# PIP2 34:2

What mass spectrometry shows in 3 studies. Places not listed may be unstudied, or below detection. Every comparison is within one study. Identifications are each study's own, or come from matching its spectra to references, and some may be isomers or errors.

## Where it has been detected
* A549-ACE2 cells (Homo sapiens) | 1 study
* brain (Mus musculus) | 1 study
* colon (Mus musculus) | 1 study
* heart (Mus musculus) | 1 study
* kidney (Mus musculus) | 1 study
* liver (Mus musculus) | 1 study
* lung (Mus musculus) | 1 study
* pancreas (Mus musculus) | 1 study
* skeletal muscle (Mus musculus) | 1 study
* small intestine (Mus musculus) | 1 study
* spleen (Mus musculus) | 1 study
* stomach (Mus musculus) | 1 study
* embryonic fibroblasts (Mus musculus) | 1 study
* cerebral cortex (Mus musculus) | 1 study
* embryonic brain hemisphere (Mus musculus) | 1 study

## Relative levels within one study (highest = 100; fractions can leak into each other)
* Mus musculus: small intestine 100, liver 78, stomach 59, kidney 35, down to testis 1

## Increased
* Mboat7 knockout vs heterozygous, at E11.5 — embryonic brain cortex of C57BL/6N mice — 5.1x (n=3)
* Mboat7 knockout vs heterozygous, at E12.5 — embryonic brain cortex of C57BL/6N mice — 6.4x (n=3)
* neural-specific (Sox1-Cre) Mboat7 knockout vs Sox1-Cre heterozygous, at E12.5 — embryonic brain cortex of C57BL/6N mice — 5.1x (n=4)
* Mboat7 knockout vs heterozygous, at E13.5 — embryonic brain cortex of C57BL/6N mice — 8.1x (n=6); this study has 3 more such comparisons
* LPIAT1 knockout vs wild type — immortalized mouse embryonic fibroblasts — 3.7x (n=8)

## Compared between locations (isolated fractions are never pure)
* liver vs brain — Mus musculus — 4x higher (n=3)
* white adipose tissue vs liver — Mus musculus — 37x lower (n=3)